== Rosiglitazone and central carbon metabolites in human SGBS adipocytes under PPARG blockade ==

Human SGBS preadipocytes were differentiated for 12 days in the presence of the irreversible PPARG antagonist GW9662, with or without the thiazolidinedione rosiglitazone, a strong PPARG agonist, given on days 0–4 as in the standard differentiation protocol. Rosiglitazone normally drives adipocyte formation through PPARG, so this comparison shows how much of its effect on metabolism persists under the antagonist. Intracellular polar metabolites were measured by targeted LC-MS.

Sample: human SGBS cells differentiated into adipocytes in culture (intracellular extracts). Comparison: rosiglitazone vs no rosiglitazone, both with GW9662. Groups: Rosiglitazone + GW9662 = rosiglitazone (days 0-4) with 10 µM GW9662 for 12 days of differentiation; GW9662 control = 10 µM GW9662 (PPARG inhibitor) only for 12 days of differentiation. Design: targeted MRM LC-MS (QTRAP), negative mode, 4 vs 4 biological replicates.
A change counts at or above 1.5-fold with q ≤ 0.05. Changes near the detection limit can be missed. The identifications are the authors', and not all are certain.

Of 26 compounds compared, 10 were higher and none lower in “Rosiglitazone + GW9662” than in “GW9662 control”.

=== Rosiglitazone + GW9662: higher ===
metabolite	factor
Malonyl-CoA	3.1-fold
Glycerol 3-phosphate	2.9-fold
Glyceraldehyde 3-phosphate	2.3-fold
Phosphoenolpyruvic acid	2.1-fold
3-Phosphoglyceric acid	2.1-fold
Fumaric acid	1.8-fold
Ribulose 5-phosphate	1.6-fold
Ribose 5-phosphate	1.6-fold
Oxaloacetic acid	1.6-fold
Malic acid	1.5-fold

Rosiglitazone raised glycolytic intermediates (glyceraldehyde 3-phosphate, 3-phosphoglycerate, phosphoenolpyruvate), glycerol 3-phosphate, pentose phosphates and malonyl-CoA, a pattern typical of cells making triglyceride. This suggests that the antagonist blocked the agonist only partly. Because the drug was given only early in differentiation, these are lasting consequences of that early exposure, not direct drug effects at the time of harvest.